## Cricetulus griseus Tax1bp1 (Tax1-binding protein 1 isoform X1) [G3HD85]

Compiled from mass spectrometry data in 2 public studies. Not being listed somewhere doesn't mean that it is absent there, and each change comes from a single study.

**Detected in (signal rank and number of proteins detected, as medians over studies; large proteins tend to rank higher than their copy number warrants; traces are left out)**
CHO-K1GS cells; no. 2000 of 4700 (1 study)

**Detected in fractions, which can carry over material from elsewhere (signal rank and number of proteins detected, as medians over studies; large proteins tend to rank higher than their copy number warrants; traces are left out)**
CHO-K1 cells, microvesicles; no. 15 of 300 (1 study)

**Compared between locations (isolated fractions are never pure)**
small extracellular vesicles vs microvesicles, logarithmic phase — Cricetulus griseus CHO-K1 cells — quantified only in MV log phase (n=2)
small extracellular vesicles vs microvesicles, late death phase — Cricetulus griseus CHO-K1 cells — quantified only in MV late death (n=2)